# RPS19 – Ribosomal protein S19 in Chlorocebus sabaeus

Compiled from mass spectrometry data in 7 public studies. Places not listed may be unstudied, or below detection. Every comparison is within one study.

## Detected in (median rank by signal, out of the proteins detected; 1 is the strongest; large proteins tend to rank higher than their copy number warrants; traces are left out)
COS-7 cells	no. 120 of 7900 (1 study)
Vero E6 cells (Chlorocebus sabaeus with Severe acute respiratory syndrome coronavirus 2)	no. 210 of 2900 (6 studies, 91 to 820)
Vero E6 cells	no. 540 of 5100 (2 studies, 170 to 910)